== Equus caballus ITGA5, Integrin subunit alpha 5 ==

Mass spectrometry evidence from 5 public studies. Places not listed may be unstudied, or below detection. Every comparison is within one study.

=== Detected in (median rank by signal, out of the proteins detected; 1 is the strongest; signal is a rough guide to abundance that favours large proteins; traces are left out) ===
* myofibroblasts: no. 170 of 3200 (1 study)
* common digital extensor tendon: no. 400 of 3800 (1 study)
* superficial digital flexor tendon: no. 490 of 4600 (1 study)
* deep digital flexor tendon: no. 520 of 3900 (1 study)
* left ventricle: no. 1500 of 4500 (1 study)
* articular cartilage: no. 1300 of 3000 (1 study)
* left atrium: no. 1700 of 3500 (2 studies, 1400 to 2000)
* right ventricle: no. 2000 of 4600 (1 study)
* right atrium: no. 2600 of 4800 (1 study)